## Syringetin

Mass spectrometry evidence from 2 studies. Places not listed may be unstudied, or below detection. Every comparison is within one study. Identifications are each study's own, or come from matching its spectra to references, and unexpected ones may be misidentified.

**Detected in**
plant tissue (Cyperus rotundus) | 1 study
plant tissue (Ginkgo biloba) | 1 study
plant tissue (Indigofera bungeana) | 1 study
plant tissue (Kadsura longipedunculata) | 1 study
plant tissue (Morella rubra) | 1 study
leaf (Nelumbo nucifera) | 1 study
plant tissue (Robinia pseudoacacia) | 1 study
plant tissue (Schisandra chinensis) | 1 study
mixed tissues (Syzygium hancei) | 1 study
mixed tissues (Taxus wallichiana) | 1 study